# F2CTL9 – Peroxidase in Hordeum vulgare

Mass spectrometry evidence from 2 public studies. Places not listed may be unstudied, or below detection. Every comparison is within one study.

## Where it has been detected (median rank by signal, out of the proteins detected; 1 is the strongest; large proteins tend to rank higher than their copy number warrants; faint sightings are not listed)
- root tip | #460 of 3900 (1 study)
- root | #380 of 1900 (1 study)
- shoot | #760 of 1800 (1 study)

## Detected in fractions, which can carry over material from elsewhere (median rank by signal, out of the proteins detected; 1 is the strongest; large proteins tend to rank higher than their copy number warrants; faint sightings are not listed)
- root tip, chromosome-depleted fraction | #560 of 4200 (1 study)
- root tip, chromosomes | #540 of 3400 (1 study)

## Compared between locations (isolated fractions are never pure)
- shoot vs root, untreated — Hordeum vulgare — 2.3× lower (n=3)